# SDCBP (Syndecan binding protein), Equus caballus

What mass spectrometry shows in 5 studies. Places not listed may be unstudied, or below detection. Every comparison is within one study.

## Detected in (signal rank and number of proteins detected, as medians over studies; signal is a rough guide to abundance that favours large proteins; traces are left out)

* myofibroblasts — rank 180 of 3200 (1 study)
* seminal plasma — rank 320 of 550 (1 study)
* articular cartilage — rank 1000 of 3000 (1 study)
* superficial digital flexor tendon — rank 1700 of 4600 (1 study)
* deep digital flexor tendon — rank 1600 of 3900 (1 study)
* right atrium — rank 2300 of 4800 (1 study)
* common digital extensor tendon — rank 2200 of 3800 (1 study)
* left atrium — rank 2400 of 4500 (1 study)
* left ventricle — rank 2700 of 4500 (1 study)
* right ventricle — rank 2800 of 4600 (1 study)

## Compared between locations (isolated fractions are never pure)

* deep digital flexor tendon vs common digital extensor tendon [Equus caballus]: 1.7× higher (n=19)
* superficial digital flexor tendon vs common digital extensor tendon [Equus caballus]: 1.6× higher (n=19)